== SRPRA Signal recognition particle receptor subunit alpha, Bos taurus ==

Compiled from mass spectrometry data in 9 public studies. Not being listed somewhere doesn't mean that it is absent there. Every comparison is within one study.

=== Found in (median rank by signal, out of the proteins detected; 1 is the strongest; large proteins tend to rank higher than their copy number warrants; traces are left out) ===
- myoblasts [#960 of 4800 (1 study)]
- granulosa cells [#1100 of 4100 (1 study)]
- anterior pituitary [#1100 of 3800 (1 study)]
- milk somatic cells [#720 of 1500 (1 study)]
- MDBK cells (Bos taurus with Caprine alphaherpesvirus 1) [#1000 of 3100 (1 study)]
- MDBK cells [#1100 of 3100 (1 study)]
- arcuate nucleus [#1500 of 4300 (1 study)]
- blastocyst [#1100 of 2300 (1 study)]
- submandibular gland [#1300 of 3100 (1 study)]
- testis [#2000 of 4400 (1 study)]